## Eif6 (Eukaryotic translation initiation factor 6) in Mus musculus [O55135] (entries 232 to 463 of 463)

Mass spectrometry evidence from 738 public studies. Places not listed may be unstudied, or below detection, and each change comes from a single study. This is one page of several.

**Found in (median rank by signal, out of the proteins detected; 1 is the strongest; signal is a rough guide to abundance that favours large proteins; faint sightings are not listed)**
forearm bone | #1800 of 6400 (1 study)
full-grown oocytes | #1300 of 3200 (2 studies, 790 to 1800)
brown adipose tissue | #1600 of 4600 (7 studies, 1400 to 2100)
blood plasma | #950 of 1700 (2 studies, 660 to 1200)
pancreatic beta cells | #1200 of 2700 (2 studies, 390 to 2000)
gastric epithelial cells | #1500 of 4400 (1 study)
peritoneal mast cells | #1600 of 4700 (1 study)
bone marrow neutrophils | #1400 of 3700 (2 studies, 730 to 2200)
podocytes | #1800 of 5500 (2 studies, 1600 to 1900)
lymph node T cells | #2000 of 7000 (1 study)
lens fiber cells | #1200 of 2300 (1 study)
cerebellum | #1900 of 5700 (8 studies, middle half 1300 to 2300)
aortic root | #1200 of 2400 (1 study)
sperm | #1600 of 4200 (3 studies, 970 to 2000)
sublingual gland | #1600 of 3900 (1 study)
hippocampal neurons | #2200 of 7300 (2 studies, 270 to 4100)
kidney glomerulus | #2400 of 8800 (1 study)
glomeruli | #2600 of 9700 (1 study)
kidney tubules | #2000 of 6100 (2 studies, 1900 to 2100)
cortical neurons | #1900 of 5200 (8 studies, middle half 1600 to 2100)
colon epithelium (Mus musculus with Citrobacter rodentium) | #2100 of 6300 (1 study)
pelvis | #2100 of 6100 (1 study)
heart | #1800 of 4500 (20 studies, middle half 1400 to 2000)
femur | #2100 of 6200 (1 study)
spinal cord stem cell cultures | #1900 of 4900 (1 study)
neural retina | #2100 of 6200 (2 studies, 1800 to 2500)
liver sinusoidal endothelial cells | #2200 of 6500 (1 study)
glomerular endothelial cells | #1700 of 4000 (1 study)
lens | #1500 of 3100 (2 studies)
gonadal white adipocytes | #2400 of 7600 (1 study)
flexor digitorum brevis muscle | #1100 of 1700 (1 study)
primary neurons | #2700 of 9200 (1 study)
hypothalamus | #2300 of 6300 (3 studies, 960 to 3900)
submandibular gland | #1800 of 3900 (1 study)
calvaria | #1900 of 4600 (1 study)
mesangial cells | #1700 of 3500 (1 study)
brainstem | #2000 of 5000 (2 studies, 1400 to 2700)
prostate | #1600 of 3100 (2 studies, 1300 to 2000)
spinal cord | #1700 of 3400 (4 studies, 1300 to 2100)
muscle | #1800 of 3500 (2 studies, 1200 to 2300)
N9 microglia | #2400 of 6300 (1 study)
blood basophils | #1800 of 3700 (1 study)
right atrium | #2300 of 5500 (1 study)
dentate gyrus granule cell layer | #1900 of 3700 (1 study)
brain | #2300 of 5700 (30 studies, middle half 1800 to 3000)
hematopoietic stem cells | #2200 of 5100 (2 studies, 620 to 3800)
left atrium | #2300 of 5500 (1 study)
peripheral nerve | #1700 of 2900 (1 study)
hippocampus | #2300 of 5100 (24 studies, middle half 2000 to 2900)
pulmonary artery smooth muscle cells | #1500 of 2200 (1 study)
granulosa cells | #1800 of 3200 (1 study)
alveolar type 2 cells | #2000 of 3700 (1 study)
cerebral cortex | #2400 of 5400 (12 studies, middle half 1700 to 2800)
KPK cells | #1900 of 3700 (1 study)
brain endothelial cells | #2100 of 4300 (5 studies, 1900 to 2500)
LLC cells | #2400 of 5500 (1 study)
heart left ventricle | #2300 of 5000 (3 studies, 1700 to 2900)
NSC-34 cells | #2600 of 6300 (1 study)
preosteoclasts | #2500 of 5600 (1 study)
left ventricle | #2400 of 4900 (3 studies, 2000 to 2900)
cerebrospinal fluid | #1800 of 2800 (1 study)
synovial fluid cells | #2000 of 3100 (1 study)
cortex | #2900 of 6700 (1 study)
striatum | #2500 of 4900 (4 studies, 980 to 4400)
olfactory bulb | #2100 of 3200 (2 studies, 1800 to 2300)
liver endothelial cells | #2300 of 4100 (1 study)
corpus callosum | #2600 of 5100 (2 studies, 1900 to 3300)
B16 cells | #2800 of 5600 (1 study)
lung tumor | #2700 of 5000 (2 studies, 2200 to 3100)
KP-1 cells | #2300 of 3600 (1 study)
mixed forebrain culture | #2200 of 3300 (1 study)
cortical astrocytes | #2400 of 3900 (2 studies, 700 to 4000)
blood myeloid cells | #3000 of 6000 (1 study)
cortical GFP-negative cells | #2400 of 3900 (2 studies, 1800 to 3100)
hippocampal CA pyramidal cell layer | #2400 of 3800 (1 study)
MH22a cells | #3100 of 6300 (1 study)
right ventricle | #2800 of 5000 (2 studies, 2500 to 3200)
cortico-hippocampal neurons | #2500 of 3800 (1 study)
nucleus accumbens | #3000 of 5400 (1 study)
forebrain | #3700 of 7600 (1 study)
embryo head | #3800 of 7400 (1 study)
prefrontal cortex | #3700 of 6200 (3 studies, 2800 to 4300)
diaphragm | #3800 of 6100 (1 study)
frontal cortex | #3700 of 5400 (2 studies, 2800 to 4600)
thalamus | #5300 of 8800 (1 study)

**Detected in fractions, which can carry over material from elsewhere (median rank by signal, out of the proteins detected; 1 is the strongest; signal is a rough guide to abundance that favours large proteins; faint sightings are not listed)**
mesothelial cells, cytosol | #95 of 4200 (1 study)
mesothelial cells, membranes | #260 of 6000 (1 study)
small intestinal epithelial cells, cytosol | #260 of 4900 (1 study)
leptotene/zygotene spermatocytes, chromatin | #160 of 1700 (1 study)
embryonic stem cells, acid-extracted histones | #140 of 1200 (1 study)
hepatic stellate cells, cytosol | #250 of 3100 (1 study)
pluripotent stem cells, chromatin | #350 of 5600 (1 study)
iKras PDAC cells, RNA-bound proteins (OOPS interface) | #280 of 2600 (1 study)
embryonic stem cells, nucleus | #440 of 5400 (2 studies, 230 to 650)
C2C12 cells, cytoplasm | #500 of 6900 (1 study)
Neuro-2a cells, insoluble fraction | #170 of 800 (1 study)
hepatocytes, culture medium | #230 of 1400 (1 study)
small intestinal epithelial cells, membranes | #500 of 6400 (1 study)
pachytene/diplotene/diakinesis spermatocytes, chromatin | #300 of 2000 (1 study)
stem cells, chromatin | #430 of 4300 (1 study)
embryonic stem cells, mitotic chromosomes | #370 of 3100 (1 study)
MC38 cells, culture medium | #300 of 1800 (1 study)
hepatic stellate cells, membranes | #470 of 3900 (1 study)
embryonic stem cells, ribosome-associated proteins | #210 of 730 (1 study)
neocortex, 80S ribosomes | #380 of 2200 (1 study)
C2C12 cells, nucleus | #610 of 5800 (1 study)
cancer-associated fibroblasts, culture medium | #500 of 3400 (1 study)
embryonic stem cells, cytosol | #530 of 3300 (1 study)
dental epithelium, nucleus | #420 of 2000 (1 study)
pancreatic cancer cells, culture medium | #510 of 2800 (1 study)
macrophages, ribosomes | #360 of 1400 (1 study)
embryonic fibroblasts, cytoplasm | #430 of 2000 (1 study)
E0771 LM2 cells, plasma membrane | #570 of 3300 (1 study)
liver, nucleus | #640 of 2800 (1 study)
9091 pancreatic cancer cells, culture medium | #640 of 2700 (1 study)
embryonic stem cells, chromatin | #730 of 3500 (5 studies, 22 to 990)
astrocytes, culture medium | #720 of 3400 (1 study)
J774 macrophages, light membranes | #690 of 3100 (1 study)
iKras PDAC cells, OOPS organic phase | #640 of 2600 (1 study)
primary hepatocytes, culture medium | #700 of 2900 (1 study)
cortical cultures, culture medium (Mus musculus with Human alphaherpesvirus 1) | #670 of 2600 (1 study)
bone marrow neutrophils, neutrophil extracellular traps | #920 of 4600 (1 study)
embryonic fibroblasts, membranes | #840 of 3700 (1 study)
brain microvessels, microvascular fragments | #1300 of 9100 (1 study)
gonadal white adipocytes, culture medium | #1200 of 6900 (1 study)
bone marrow, cytoplasm | #1200 of 7300 (1 study)
8661 pancreatic cancer cells, culture medium | #740 of 2600 (1 study)
cortical cultures, culture medium | #740 of 2500 (1 study)
embryonic stem cells, nuclear extract | #900 of 3200 (2 studies, 760 to 1000)
skeletal muscle, soluble fraction | #900 of 3100 (1 study)
bone marrow, membranes | #1600 of 8500 (1 study)
bone marrow neutrophils, neutrophil extracellular traps (Mus musculus with SFTS virus) | #1100 of 4200 (1 study)
liver, membranes | #1000 of 3500 (1 study)
MH-S cells, extracellular vesicles | #1200 of 4300 (1 study)
brain endothelial cells, extracellular vesicles | #1300 of 4900 (1 study)
cortical neuron neurites, neurites | #1200 of 4500 (1 study)
kidney, nuclear extract | #1600 of 7200 (1 study)
liver, cytoplasm | #1600 of 6600 (1 study)
hippocampus, cytosol | #1700 of 7800 (1 study)
liver, nuclear extract | #1600 of 6500 (1 study)
lung, nuclear extract | #1800 of 7400 (1 study)
cerebral cortex, cytosol | #1900 of 8200 (1 study)

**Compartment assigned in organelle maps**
nucleus | RAW264.7 cells
cytoplasm | liver

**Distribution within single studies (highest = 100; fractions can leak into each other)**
blastocyst 100, metaphase II oocytes 56, germinal vesicle oocytes 50, 8-cell embryo 50, down to 2-cell embryo 31
liver 100, kidney 58, brain 54
thymus 100, spleen 66, lung 36
BV-2 cells 100, cultured microglia 27, microglia 14
liver 100, kidney 69, brain 56
small intestine 100, large intestine 97, liver 86, bone marrow 71, down to brain 31
paw skin 100, sciatic nerve 27, dorsal root ganglion 23, dorsal spinal cord 21
fractions of neural stem cells: cytosol 100, whole 55, nucleus 39
fractions of 4T1 cells: small extracellular vesicles 100, blebbisomes 91, large extracellular vesicles 71, 2800 g pellet 54, down to motile vesicles 37

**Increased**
low-quality vs standard-quality feeder layer, medium at 6 h, in conditioned medium of lethally irradiated mouse 3T3-J2 fibroblast feeder cells: 1.6x (n=3)
LPS + IL-4 stimulation vs naive, in primary B cells from mouse lymph nodes, activated in culture: 1.5x (n=3)
activated vs naive, in primary B cells from mouse lymph nodes: 1.8x (n=3)
anti-CD40 + IL-4 (40 h) vs naive, in B cells purified from lymph nodes of adult C57BL/6 mice: 1.7x (n=3)
anti-IgM + anti-CD40 (40 h) vs naive, in B cells purified from lymph nodes of adult C57BL/6 mice: 1.6x (n=3)
anti-IgM + anti-CD40 + IL-4 (40 h) vs naive, in B cells purified from lymph nodes of adult C57BL/6 mice: 1.9x (n=3)
anti-IgM + IL-4 (40 h) vs naive, in B cells purified from lymph nodes of adult C57BL/6 mice: 1.7x (n=3)
blastocyst vs full-grown oocyte, in blastocysts from C57BL/6J female x PWK/PhJ male mice, cultured in vitro from 8-cell embryos vs full-grown oocytes of C57BL/6J female mice: 1.7x (n=2)
day 3 vs day 0 of reprogramming, wild-type, in mouse embryonic fibroblasts and early iPSC colonies during reprogramming with Yamanaka factors: 2.5x (n=3)
day 3 vs day 0 of reprogramming, CYLD-deficient, in mouse embryonic fibroblasts and early iPSC colonies during reprogramming with Yamanaka factors: 1.6x (n=3)
serum/LIF steady state vs 2iL ground state, in mouse E14Tg2a embryonic stem cells: 2x (n=3)
2iL to serum/LIF for 3 days vs 2iL, in mouse E14Tg2a embryonic stem cells: 1.6x (n=3)
2iL to serum/LIF for 7 days vs 2iL, in mouse E14Tg2a embryonic stem cells: 1.6x (n=3)
Ctu1 knockout vs control, both with 50 nM rapamycin, in mouse EPP2 pancreatic cancer cells with doxycycline-induced Cas9: 1.7x (n=5)
Elp3 knockout vs control, both with 50 nM rapamycin, in mouse EPP2 pancreatic cancer cells with doxycycline-induced Cas9: 1.9x (n=5)
RDEB vs wild type, 3-4 weeks old, in forepaws of mice: 1.9x (n=3)
heterozygous Chchd10 mutant knock-in vs wild type, in heart tissue of mice: 2.2x (n=4)
cardiac-specific Cox10 knockout vs wild type, in heart of young mice: 1.4x (n=5)
unilateral ureteral obstruction vs sham operation, in kidney of adult mice: 1.6x (n=5)
sepsis-associated acute kidney injury vs sepsis without kidney injury, both 24 h after LPS, in kidney of adult male C57BL/6 mice: 2.1x (n=6)
DEN-induced tumor vs saline-treated liver, in mitochondria isolated from liver of adult C3H/HeJ mice: 3.4x (n=8)
DEN-induced tumor vs nontumor tissue of DEN-treated mice, in mitochondria isolated from liver of adult C3H/HeJ mice: 2.4x (n=9)
hepatocyte-specific HyD-LIR-Venus expression (Alb-Cre) vs HyD-LIR flox/flox control without Cre, in livers of 5-week-old HyD-LIR flox/flox mice: 1.5x
SEKI melanoma xenograft cachexia vs tumour-free controls, females, in liver of BALB/c nude mice: 1.5x (n=2)
SEKI melanoma xenograft cachexia vs tumour-free controls, males, in liver of BALB/c nude mice: 1.4x (n=2)
CCl4 vs olive oil control, in liver of male C57BL/6 mice: 1.4x (n=3)
hepatocyte Tsc1 knockout with RagA GTP vs wild type, in livers of adult female mice after 24 h fasting: 1.4x (n=4)
liver-specific Lonp1 knockout vs wild type, in liver of mice: 2.1x (n=3)
hepatocyte-specific Atg7 knockout vs control, in cytoplasmic fraction of livers from 3-month-old C57BL/6 mice: 2x
hepatocyte Atg7 knockout with p62 S351A vs control, in cytoplasmic fraction of livers from 3-month-old C57BL/6 mice: 1.5x
valinomycin vs vehicle, in mouse NIH-3T3 fibroblasts: 1.7x (n=3)
valinomycin with oleic acid vs valinomycin alone, in mouse NIH-3T3 fibroblasts: 1.5x (n=3)
24 h 2D culture of primary hepatocytes vs whole liver, in primary hepatocytes isolated from liver of adult male C57BL/6NTac mice and 2D-cultured vs liver of adult male C57BL/6NTac mice: 1.9x (n=8)
Pkp2 conditional knockout vs control, in right ventricle of mice: 1.6x (n=5)
imiquimod with vehicle gel vs vehicle gel only, in back skin of adult mice: 1.9x (n=6)

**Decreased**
obese vs lean mice, ultracentrifugation-isolated AdEVs, in adipocyte-derived extracellular vesicles from epididymal white adipose tissue of male C57BL/6J mice, isolated by ultracentrifugation: 1.7x (n=4)
4 weeks vs 1 week of age, in brain of C57BL/6J mice: 1.6x (n=9)
Zbed6 knockout vs wild type, in C2C12 mouse myoblast cells: 1.6x
C. rodentium-attached vs non-attached cells, wild-type infection at 6 dpi, in EpCAM+ colonic epithelial cells sorted from distal colon of C57BL/6 mice: 1.6x (n=3)
C. rodentium-attached vs non-attached cells, CRM12 infection at 6 dpi, in EpCAM+ colonic epithelial cells sorted from distal colon of C57BL/6 mice: 1.4x (n=3)
2i + LIF medium vs serum + LIF medium, in chromatin purified by SPACE from 46C mouse embryonic stem cells: 1.8x (n=2)
day 4 neutrophils vs day 0 progenitors, control cells, in neutrophils differentiated from mouse Hoxb8 cells for 4 days vs mouse Hoxb8 cell-derived progenitors, before differentiation: 1.8x (n=3)
p62 T352A knock-in vs p62 wild type, both with hepatocyte Atg7 knockout, in cytoplasmic fraction of livers from 3-month-old C57BL/6 mice: 1.8x
IgE and IL-4 vs untreated, in cultured primary mouse mast cells: 1.5x (n=4)
tirapazamine-resistant subline (kept in 5 µM tirapazamine) vs parental line, in mouse MH22a hepatoma cells: 1.4x (n=3)

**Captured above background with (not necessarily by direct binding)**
10 µM sterculic acid vs vehicle, both after 100 ng/mL LPS for 24 h, in streptavidin pull-downs of biotin-tetrazine clicked proteins from mouse DC2.4 dendritic cells: 2.2x (n=3)
Klf2 pull-down vs control pull-down, in nuclear extracts of mouse embryonic stem cells incubated with beads: quantified only in Klf2 pull-down (n=2, technical repeats)
flow-sorted mitotic chromosomes vs mitotic lysate pellet, in mitotic lysate pellet of metaphase-arrested mouse E14Tg2a embryonic stem cells: 4.9x (n=3)
EED pull-down vs control IgG, in co-immunoprecipitations from wild-type mouse embryonic stem cells: 2.5x (n=3)
KLF5 antibody pull-down vs IgG control, in anti-KLF5 and control IgG immunoprecipitations from mouse E14 embryonic stem cells: 12x (n=3)
EGFP-Fis1 pull-down vs EGFP-OMP25 pull-down, in anti-GFP pull-downs from mouse fibroblasts expressing EGFP-tagged bait: 2.1x (n=3)
HA ribosome pull-down vs control without HA, sham surgery, in TRAP eluates from hearts of RiboTag mice: 55x (n=4)
HA ribosome pull-down vs control without HA, after transverse aortic constriction, in TRAP eluates from hearts of RiboTag mice: 90x (n=4)
APEX2-CCNF biotinylation with biotin-phenol vs without biotin-phenol, in streptavidin pull-downs from mouse N2a cells stably expressing myc-APEX2-CCNF: quantified only in with biotin-phenol (n=3)
FLAG-Trnp1 pull-down vs untagged Trnp1 control, in anti-FLAG pull-downs from nuclear extracts of mouse P19 cells expressing Trnp1: 2.7x (n=3)
5' triphosphate ssRNA vs 5' hydroxyl ssRNA, in nucleic acid affinity pull-downs from lysates of mouse RAW 264.7 macrophages: quantified only in ssRNA-PPP (n=4)
EED pull-down from wild-type vs Eed knockout cells, in anti-EED pull-downs from mouse trophoblast stem cells: 5.6x (n=3)
KLF5 antibody pull-down vs IgG control, in anti-KLF5 and control IgG immunoprecipitations from mouse trophoblast stem cells: 6.4x (n=3)

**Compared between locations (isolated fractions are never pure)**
MoVes vs small EVs, in extracellular vesicles from mouse 4T1 breast cancer cells: 2.4x lower (n=3)
MoVes vs large EVs, in extracellular vesicles from mouse 4T1 breast cancer cells: 2.2x lower (n=3)
GFP-positive interneurons vs GFP-negative cells, both from sham mice, in Mus musculus: 1.5x higher (n=6)
GFP-positive interneurons vs GFP-negative cells, both sham, in Mus musculus: 1.9x higher (n=6)
liver vs brain, in Mus musculus: 1.9x higher (n=2)
liver vs brain, in Mus musculus: 1.8x higher (n=2)
lung vs kidney, in Mus musculus: quantified only in lung (n=3)
nucleus vs cytosol, in mouse neural stem cells: 2.6x lower (n=4)
outer nuclear layer vs photoreceptor segments, in control mice, in Mus musculus: 1.5x higher (n=6)
TIS vs parental cell lysate, in Mus musculus T-cell blasts: 13x lower (n=3)
exosomes vs parental cell lysate, in Mus musculus T-cell blasts: 130x lower (n=3)
TIS vs parental cell lysate, in Mus musculus T-cell blasts: 49x lower (n=3)
exosomes vs parental cell lysate, in Mus musculus T-cell blasts: 1.9x lower (n=3)

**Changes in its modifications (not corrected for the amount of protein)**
S175 phosphorylation (O55135): Fgfr2 lacking exon 18 overexpression vs GFP, in mouse NMuMG mammary epithelial cells stably expressing the indicated construct: quantified only in GFP control (n=4)
S235 phosphorylation (O55135): HBSS starvation (1 h) vs fed DMEM, in ULK1-re-expressing cells, in ULK1/ULK2 double knockout mouse embryonic fibroblasts: 1.7x higher (n=5)
S235 phosphorylation (O55135): human ULK1 re-expression vs vector control, both starved in HBSS, in ULK1/ULK2 double knockout mouse embryonic fibroblasts: 8.7x higher (n=5)
S239 phosphorylation (O55135): insulin stimulation vs no insulin, both untreated, in 3T3-L1 adipocytes differentiated in culture from fibroblasts: 3.2x lower (n=4)
S239 phosphorylation (O55135): human ULK1 re-expression vs vector control, both starved in HBSS, in ULK1/ULK2 double knockout mouse embryonic fibroblasts: 9.6x higher (n=5)
S239 phosphorylation (O55135): Fgfr2 lacking exon 18 overexpression vs GFP, in mouse NMuMG mammary epithelial cells stably expressing the indicated construct: 2x lower (n=4)
S239 phosphorylation (O55135): Fgfr2 lacking exon 18 fused to Bicc1 vs full-length Fgfr2 fused to Bicc1, in mouse NMuMG mammary epithelial cells stably expressing the indicated construct: 1.8x lower (n=3)
Y113 phosphorylation (O55135): Fgfr2 lacking exon 18 fused to Bicc1 vs full-length Fgfr2 fused to Bicc1, in mouse NMuMG mammary epithelial cells stably expressing the indicated construct: 6.6x higher (n=3)